Title: Oryza sativa BGLU5, Beta-glucosidase 5

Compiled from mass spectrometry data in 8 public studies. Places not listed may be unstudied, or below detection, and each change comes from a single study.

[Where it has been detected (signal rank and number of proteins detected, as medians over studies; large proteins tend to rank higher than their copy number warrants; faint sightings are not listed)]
- leaf — #1100 of 6800 (6 studies, 730 to 4000)
- leaf (Oryza sativa with Magnaporthe oryzae) — #980 of 2300 (1 study)
- seedling — #2500 of 4200 (1 study)
- shoot (Oryza sativa with Rhizoctonia solani) — #2600 of 4300 (1 study)
- shoot — #2700 of 4300 (1 study)